yyzM (Uncharacterized protein YyzM) in Bacillus subtilis [C0H3V8]

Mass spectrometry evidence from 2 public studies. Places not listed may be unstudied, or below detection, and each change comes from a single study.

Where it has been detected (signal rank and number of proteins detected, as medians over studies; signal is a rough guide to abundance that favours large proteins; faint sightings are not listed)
* cultured cells — no. 990 of 1600 (1 study)

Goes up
* Bacillus subtilis PY79 wild-type cells | 3% ethanol (60 min) vs untreated | 2.5x (n=3)
* Bacillus subtilis PY79 cells with clean deletion of rsbRA-rsbS and all other stressosome components | 3% ethanol (60 min) vs untreated, in stressosome deletion strain | 4.5x (n=3)
* Bacillus subtilis PY79 cells with stop codons in rsbRA and rsbS and deletion of other stressosome components | 3% ethanol (60 min) vs untreated, in rsbRA/rsbS stop-codon strain | 5.7x (n=3)

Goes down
* pellicle biofilm of Bacillus subtilis NCIB 3610 | 20 h vs 8 h of biofilm growth | 4.4x (n=3)
* pellicle biofilm of Bacillus subtilis NCIB 3610 | 32 h vs 8 h of biofilm growth | 2.5x (n=3)